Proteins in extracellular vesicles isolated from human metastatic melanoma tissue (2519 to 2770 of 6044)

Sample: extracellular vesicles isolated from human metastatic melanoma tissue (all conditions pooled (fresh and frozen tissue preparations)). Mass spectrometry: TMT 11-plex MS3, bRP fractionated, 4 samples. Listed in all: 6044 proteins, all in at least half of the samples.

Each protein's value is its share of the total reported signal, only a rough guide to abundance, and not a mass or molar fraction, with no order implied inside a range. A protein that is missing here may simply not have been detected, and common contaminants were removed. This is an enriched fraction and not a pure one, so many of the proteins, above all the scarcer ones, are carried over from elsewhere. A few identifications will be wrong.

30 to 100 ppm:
Gene name	Protein	Annotated in
AARSD1	Alanyl-tRNA editing protein Aarsd1	cytoplasm
ABI1	Abl interactor 1	cytoplasm and nucleus
ABRAXAS2	BRISC complex subunit Abraxas 2	cytoplasm and nucleus
ACAA1	3-ketoacyl-CoA thiolase, peroxisomal	peroxisome
ACAD11	Acyl-CoA dehydrogenase family member 11	peroxisome and mitochondrion
ACOT13	Acyl-coenzyme A thioesterase 13	cytoplasm and cytosol
ACSS3	Acyl-CoA synthetase short-chain family member 3, mitochondrial	mitochondrion
ADA2	Adenosine deaminase 2	secreted
ADCY6	Adenylate cyclase type 6	cell membrane and cell projection
ADPRS	ADP-ribosylhydrolase ARH3	nucleus and cytoplasm
AFG2A	ATPase family gene 2 protein homolog A	cytoplasm and mitochondrion
AGPAT1	1-acyl-sn-glycerol-3-phosphate acyltransferase alpha	endoplasmic reticulum
AHCYL1	S-adenosylhomocysteine hydrolase-like protein 1	endoplasmic reticulum and cytoplasm
AKT3	RAC-gamma serine/threonine-protein kinase	nucleus and cytoplasm
ALG8	Dolichyl pyrophosphate Glc1Man9GlcNAc2 alpha-1,3-glucosyltransferase	endoplasmic reticulum
APRT	Adenine phosphoribosyltransferase	cytoplasm
ARHGAP18	Rho GTPase-activating protein 18	cytoplasm
ARHGAP45	Rho GTPase-activating protein 45	cytoplasm and cell projection
ARPC5L	Actin-related protein 2/3 complex subunit 5-like protein	cytoplasm and cytoskeleton
ATP6V1F	V-type proton ATPase subunit F	cytoplasmic vesicle and secretory vesicle
ATPAF2	ATP synthase mitochondrial F1 complex assembly factor 2	mitochondrion
B3GNT2	N-acetyllactosaminide beta-1,3-N-acetylglucosaminyltransferase 2	Golgi
BAG5	BAG family molecular chaperone regulator 5	
BLMH	Bleomycin hydrolase	cytoplasm and cytoplasmic granule
BPHL	Serine hydrolase BPHL	mitochondrion
BST1	ADP-ribosyl cyclase/cyclic ADP-ribose hydrolase 2	cell membrane
BTAF1	TATA-binding protein-associated factor 172	nucleus
C6orf89	Bombesin receptor-activated protein C6orf89	Golgi and midbody
C8A	Complement component C8 alpha chain	secreted and target cell membrane
CARS1	Cysteine--tRNA ligase, cytoplasmic	cytoplasm
CASP1	Caspase-1	cytoplasm and cell membrane
CCAR2	Cell cycle and apoptosis regulator protein 2	nucleus and cytoplasm
CD209	CD209 antigen	cell membrane and secreted
CD5L	CD5 antigen-like	secreted and cytoplasm
CDC37	Hsp90 co-chaperone Cdc37	cytoplasm
CDH19	Cadherin-19	cell membrane
CDK5RAP3	CDK5 regulatory subunit-associated protein 3	endoplasmic reticulum and cytoplasm
CERS6	Ceramide synthase 6	endoplasmic reticulum
CHD4	Chromodomain-helicase-DNA-binding protein 4	nucleus and cytoplasm
CHMP1A	Charged multivesicular body protein 1a	cytoplasm and endosome membrane
CLK3	Dual specificity protein kinase CLK3	nucleus and cytoplasm
COG1	Conserved oligomeric Golgi complex subunit 1	Golgi
COG4	Conserved oligomeric Golgi complex subunit 4	cytoplasm and cytosol
COG6	Conserved oligomeric Golgi complex subunit 6	Golgi
COG8	Conserved oligomeric Golgi complex subunit 8	Golgi
COL6A6	Collagen alpha-6(VI) chain	secreted and extracellular space
COX15	Heme A synthase COX15	mitochondrion
CPNE1	Copine-1	nucleus and cytoplasm
CRELD2	Protein disulfide isomerase CRELD2	endoplasmic reticulum
CRKL	Crk-like protein	
CTDSPL	CTD small phosphatase-like protein	nucleus
CUL9	Cullin-9	cytoplasm
CYCS	Cytochrome c	mitochondrion
DCT	L-dopachrome tautomerase	melanosome membrane and melanosome
DDB2	DNA damage-binding protein 2	nucleus and chromosome
DDX28	Probable ATP-dependent RNA helicase DDX28	nucleus and mitochondrion
DDX3X	ATP-dependent RNA helicase DDX3X	cell membrane and nucleus
DDX41	Probable ATP-dependent RNA helicase DDX41	nucleus and cytoplasm
DDX55	ATP-dependent RNA helicase DDX55	nucleus and nucleoplasm
DHRS4	Dehydrogenase/reductase SDR family member 4	peroxisome and nucleus
DNAJC19	Mitochondrial import inner membrane translocase subunit TIM14	mitochondrion
DOCK4	Dedicator of cytokinesis protein 4	cell membrane and cell projection
DTYMK	Thymidylate kinase	
DYNC2H1	Cytoplasmic dynein 2 heavy chain 1	cytoplasm and cytoskeleton
ECE1	Endothelin-converting enzyme 1	cell membrane
EFR3B	Protein EFR3 homolog B	cell membrane and cytoplasm
EHHADH	Peroxisomal bifunctional enzyme	peroxisome
EIF4A1	Eukaryotic initiation factor 4A-I	cytoplasm and perinuclear region
ENO3	Beta-enolase	cytoplasm
EPB41L1	Band 4.1-like protein 1	cytoplasm and cytoskeleton
ESD	S-formylglutathione hydrolase	cytoplasm and cytoplasmic vesicle
EXOG	Nuclease EXOG, mitochondrial	mitochondrion
FAM136A	Protein FAM136A	
FAM162A	Protein FAM162A	mitochondrion
FARS2	Phenylalanine--tRNA ligase, mitochondrial	mitochondrion
FASTKD5	FAST kinase domain-containing protein 5, mitochondrial	mitochondrion
FBXL20	F-box/LRR-repeat protein 20	cytoplasm
FCGR2A	Low affinity immunoglobulin gamma Fc region receptor II-a	cell membrane
FITM2	Acyl-coenzyme A diphosphatase FITM2	endoplasmic reticulum
FKBP15	FK506-binding protein 15	cytoplasm and cell projection
FKBP8	Peptidyl-prolyl cis-trans isomerase FKBP8	mitochondrion
FMNL2	Formin-like protein 2	cytoplasm
GCLM	Glutamate--cysteine ligase regulatory subunit	
GLB1L	Beta-galactosidase-1-like protein	secreted
GLS	Glutaminase kidney isoform, mitochondrial	mitochondrion and cytoplasm
GNB4	Guanine nucleotide-binding protein subunit beta-4	
GNL2	Nucleolar GTP-binding protein 2	nucleus and nucleolus
GNPDA1	Glucosamine-6-phosphate deaminase 1	cytoplasm
GPC1	Glypican-1	cell membrane and endosome
GPS1	COP9 signalosome complex subunit 1	cytoplasm and nucleus
GPX7	Glutathione peroxidase 7	secreted
GTF3C3	General transcription factor 3C polypeptide 3	nucleus
GTF3C5	General transcription factor 3C polypeptide 5	nucleus
GTPBP10	GTP-binding protein 10	nucleus and nucleolus
GYG1	Glycogenin-1	cytoplasm and nucleus
H2AX	Histone H2AX	nucleus and chromosome
HDAC6	Protein deacetylase HDAC6	cytoplasm and cytoskeleton
HEBP1	Heme-binding protein 1	cytoplasm
HECTD4	Probable E3 ubiquitin-protein ligase HECTD4	membrane
HINT2	Adenosine 5'-monophosphoramidase HINT2	mitochondrion
HMGA1	High mobility group protein HMG-I/HMG-Y	nucleus and chromosome
HMGB1	High mobility group protein B1	nucleus and chromosome
HMGB3	High mobility group protein B3	nucleus and chromosome
HSPA4L	Heat shock 70 kDa protein 4L	cytoplasm and nucleus
HVCN1	Voltage-gated hydrogen channel 1	cell membrane and apical cell membrane
IFNGR1	Interferon gamma receptor 1	cell membrane
IGHV5-51	Immunoglobulin heavy variable 5-51	secreted and cell membrane
IL6ST	Interleukin-6 receptor subunit beta	cell membrane and secreted
IMPA1	Inositol monophosphatase 1	cytoplasm
IQSEC1	IQ motif and SEC7 domain-containing protein 1	cytoplasm and nucleus
ITGB8	Integrin beta-8	cell membrane
ITIH1	Inter-alpha-trypsin inhibitor heavy chain H1	secreted
KANK2	KN motif and ankyrin repeat domain-containing protein 2	cytoplasm and mitochondrion
KIF21A	Kinesin-like protein KIF21A	cytoplasm and cytoskeleton
KPNA2	Importin subunit alpha-1	cytoplasm and nucleus
LARP7	La-related protein 7	nucleus and nucleoplasm
LCMT1	Leucine carboxyl methyltransferase 1	
MADD	MAP kinase-activating death domain protein	cell membrane and cytoplasm
MAOB	Amine oxidase [flavin-containing] B	mitochondrion
MAP1S	Microtubule-associated protein 1S	nucleus and cytoplasm
MBTPS1	Membrane-bound transcription factor site-1 protease	endoplasmic reticulum and Golgi
MCM2	DNA replication licensing factor MCM2	nucleus and chromosome
MCM5	DNA replication licensing factor MCM5	nucleus and chromosome
MECR	Enoyl-[acyl-carrier-protein] reductase, mitochondrial	mitochondrion and cytoplasm
MED23	Mediator of RNA polymerase II transcription subunit 23	nucleus
MFSD8	Major facilitator superfamily domain-containing protein 8	endosome membrane and lysosome
MGAM	Maltase-glucoamylase	apical cell membrane
MGRN1	E3 ubiquitin-protein ligase MGRN1	early endosome and cytoplasm
MMP9	Matrix metalloproteinase-9	secreted and extracellular space
MON1B	Vacuolar fusion protein MON1 homolog B	
MPST	3-mercaptopyruvate sulfurtransferase	cytoplasm and mitochondrion
MRPL22	Large ribosomal subunit protein uL22m	mitochondrion
MRPL27	Large ribosomal subunit protein bL27m	mitochondrion
MRPL57	Large ribosomal subunit protein mL63	mitochondrion
MSH3	DNA mismatch repair protein Msh3	
MTFMT	Methionyl-tRNA formyltransferase, mitochondrial	mitochondrion
NAA25	N-alpha-acetyltransferase 25, NatB auxiliary subunit	cytoplasm
NACA	Nascent polypeptide-associated complex subunit alpha	cytoplasm and nucleus
NAGPA	N-acetylglucosamine-1-phosphodiester alpha-N-acetylglucosaminidase	Golgi
NCAPG	Condensin complex subunit 3	nucleus and cytoplasm
NDUFA7	NADH dehydrogenase [ubiquinone] 1 alpha subcomplex subunit 7	mitochondrion
NEPRO	Nucleolus and neural progenitor protein	nucleus and nucleolus
NFKB2	Nuclear factor NF-kappa-B p100 subunit	nucleus and cytoplasm
NHLRC3	NHL repeat-containing protein 3	secreted
NIP7	60S ribosome subunit biogenesis protein NIP7 homolog	nucleus and nucleolus
NMT1	Glycylpeptide N-tetradecanoyltransferase 1	cytoplasm and cytosol
NOL10	Nucleolar protein 10	nucleus and nucleolus
NOP10	H/ACA ribonucleoprotein complex subunit 3	nucleus and nucleolus
NOP16	Nucleolar protein 16	nucleus and nucleolus
NSMCE3	Non-structural maintenance of chromosomes element 3 homolog	cytoplasm and nucleus
NUB1	NEDD8 ultimate buster 1	nucleus
NUBPL	Iron-sulfur cluster transfer protein NUBPL	mitochondrion
NUP98	Nuclear pore complex protein Nup98-Nup96	nucleus and nuclear pore complex
OAS3	2'-5'-oligoadenylate synthase 3	cytoplasm and nucleus
PARP16	Protein mono-ADP-ribosyltransferase PARP16	endoplasmic reticulum
PCM1	Pericentriolar material 1 protein	cytoplasm and cytoskeleton
PCNA	Proliferating cell nuclear antigen	nucleus
PDLIM5	PDZ and LIM domain protein 5	postsynaptic density and presynapse
PEPD	Xaa-Pro dipeptidase	
PFN2	Profilin-2	cytoplasm and cytoskeleton
PHPT1	14 kDa phosphohistidine phosphatase	cytoplasm
PIGW	Glucosaminyl-phosphatidylinositol-acyltransferase PIGW	endoplasmic reticulum
PLAA	Phospholipase A-2-activating protein	nucleus and cytoplasm
PLAT	Tissue-type plasminogen activator	secreted and extracellular space
PLCG2	1-phosphatidylinositol 4,5-bisphosphate phosphodiesterase gamma-2	membrane raft
PNN	Pinin	nucleus and cell junction
PPIC	Peptidyl-prolyl cis-trans isomerase C	cytoplasm
PPM1F	Protein phosphatase 1F	
PRNP	Major prion protein	cell membrane and Golgi
PRPF19	Pre-mRNA-processing factor 19	nucleus and nucleoplasm
PRPF31	U4/U6 small nuclear ribonucleoprotein Prp31	nucleus and cajal body
PRPS2	Ribose-phosphate pyrophosphokinase 2	
PSMA4	Proteasome subunit alpha type-4	cytoplasm and nucleus
PSME3	Proteasome activator complex subunit 3	nucleus and cytoplasm
PTPRA	Receptor-type tyrosine-protein phosphatase alpha	cell membrane and cell junction
PTTG1IP	Pituitary tumor-transforming gene 1 protein-interacting protein	membrane and cytoplasm
PXN	Paxillin	cytoplasm and cytoskeleton
RANGAP1	Ran GTPase-activating protein 1	cytoplasm and nucleus
RAP1B	Ras-related protein Rap-1b	cell membrane and cytoplasm
RASA2	Ras GTPase-activating protein 2	cytoplasm and perinuclear region
RBM39	RNA-binding protein 39	nucleus
RBM4	RNA-binding protein 4	nucleus and nucleolus
REXO2	Oligoribonuclease, mitochondrial	mitochondrion and cytoplasm
RFC5	Replication factor C subunit 5	nucleus
RHOB	Rho-related GTP-binding protein RhoB	late endosome membrane and cell membrane
RMND5A	E3 ubiquitin-protein transferase RMND5A	nucleus and nucleoplasm
RNF123	E3 ubiquitin-protein ligase RNF123	cytoplasm
RPF1	Ribosome production factor 1	nucleus and nucleolus
RPF2	Ribosome production factor 2 homolog	nucleus and nucleolus
RPS6KA5	Ribosomal protein S6 kinase alpha-5	nucleus and cytoplasm
RRAGB	Ras-related GTP-binding protein B	cytoplasm and lysosome
RRP15	RRP15-like protein	
SARM1	NAD(+) hydrolase SARM1	cytoplasm and cell projection
SCAMP4	Secretory carrier-associated membrane protein 4	membrane
SDAD1	Protein SDA1 homolog	nucleus and nucleolus
SDF2	Stromal cell-derived factor 2	secreted
SEC24A	Protein transport protein Sec24A	cytoplasmic vesicle and copii-coated vesicle membrane
SEPTIN3	Neuronal-specific septin-3	cytoplasm and cytoskeleton
SERPINB1	Leukocyte elastase inhibitor	secreted and cytoplasm
SERPIND1	Heparin cofactor 2	
SET	Protein SET	cytoplasm and cytosol
SHMT1	Serine hydroxymethyltransferase, cytosolic	cytoplasm
SIL1	Nucleotide exchange factor SIL1	endoplasmic reticulum
SIRT5	NAD-dependent protein deacylase sirtuin-5, mitochondrial	mitochondrion and cytoplasm
SLC25A10	Mitochondrial dicarboxylate carrier	mitochondrion
SLC45A2	Membrane-associated transporter protein	melanosome membrane
SLC46A1	Proton-coupled folate transporter	cell membrane and apical cell membrane
SLC9A9	Sodium/hydrogen exchanger 9	late endosome membrane and early endosome membrane
SMS	Spermine synthase	
SMU1	WD40 repeat-containing protein SMU1	cytoplasm and nucleus
SNAPIN	SNARE-associated protein Snapin	membrane and cytoplasm
SNX3	Sorting nexin-3	early endosome and cytoplasmic vesicle
SNX4	Sorting nexin-4	early endosome membrane
SON	Protein SON	nucleus
SPATA20	Spermatogenesis-associated protein 20	secreted
SRPK1	SRSF protein kinase 1	cytoplasm and nucleus
SSB	Lupus La protein	nucleus
STAU1	Double-stranded RNA-binding protein Staufen homolog 1	cytoplasm and rough endoplasmic reticulum
STX16	Syntaxin-16	Golgi and cytoplasm
SULT1A1	Sulfotransferase 1A1	cytoplasm
SYMPK	Symplekin	cytoplasm and cytoskeleton
TBC1D23	TBC1 domain family member 23	Golgi and cytoplasmic vesicle
TBC1D4	TBC1 domain family member 4	cytoplasm
TBC1D9B	TBC1 domain family member 9B	membrane
TESC	Calcineurin B homologous protein 3	nucleus and cytoplasm
THUMPD3	tRNA (guanine(6)-N(2))-methyltransferase THUMP3	cytoplasm
THY1	Thy-1 membrane glycoprotein	cell membrane
TIGAR	Fructose-2,6-bisphosphatase TIGAR	cytoplasm and nucleus
TIMM21	Mitochondrial import inner membrane translocase subunit Tim21	mitochondrion
TLR2	Toll-like receptor 2	membrane and cytoplasmic vesicle
TMEM222	Transmembrane protein 222	membrane and cell projection
TMEM260	Protein O-mannosyl-transferase TMEM260	endoplasmic reticulum and membrane
TMEM65	Transmembrane protein 65	cell membrane and mitochondrion
TPCN2	Two pore channel protein 2	late endosome membrane and lysosome
TRAPPC9	Trafficking protein particle complex subunit 9	Golgi and endoplasmic reticulum
TRIM56	E3 ubiquitin-protein ligase TRIM56	cytoplasm
TRMT112	Multifunctional methyltransferase subunit TRM112-like protein	nucleus and nucleoplasm
TSPAN3	Tetraspanin-3	membrane
TST	Thiosulfate sulfurtransferase	mitochondrion
TUBA8	Tubulin alpha-8 chain	cytoplasm and cytoskeleton
TUBGCP3	Gamma-tubulin complex component 3	cytoplasm and cytoskeleton
U2AF1	Splicing factor U2AF 35 kDa subunit	nucleus
U2AF2	Splicing factor U2AF 65 kDa subunit	nucleus
USP8	Ubiquitin carboxyl-terminal hydrolase 8	cytoplasm and nucleus
VPS13D	Intermembrane lipid transfer protein VPS13D	
VRK1	Serine/threonine-protein kinase VRK1	nucleus and cytoplasm
WDR43	WD repeat-containing protein 43	nucleus and nucleolus
XPR1	Solute carrier family 53 member 1	cell membrane
XRN2	5'-3' exoribonuclease 2	nucleus and nucleolus
YARS2	Tyrosine--tRNA ligase, mitochondrial	mitochondrion
YIPF3	Protein YIPF3	cell membrane and cytoplasm
YWHAQ	14-3-3 protein theta	cytoplasm